Title: Probable nucleolar pre-ribosomal-associated protein 2 (urb2) in Schizosaccharomyces pombe

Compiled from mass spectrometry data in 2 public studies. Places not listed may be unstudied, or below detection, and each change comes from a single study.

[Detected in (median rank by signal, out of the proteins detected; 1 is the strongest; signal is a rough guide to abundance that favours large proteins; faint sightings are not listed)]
- cultured cells: #2000 of 3600 (1 study)

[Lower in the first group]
- phosphate-free medium for 8 h vs before starvation — Schizosaccharomyces pombe whole-cell lysates — 1.6×
- phosphate-free medium for 12 h vs before starvation — Schizosaccharomyces pombe whole-cell lysates — 1.8×
- phosphate-free medium for 24 h vs before starvation — Schizosaccharomyces pombe whole-cell lysates — 2.2×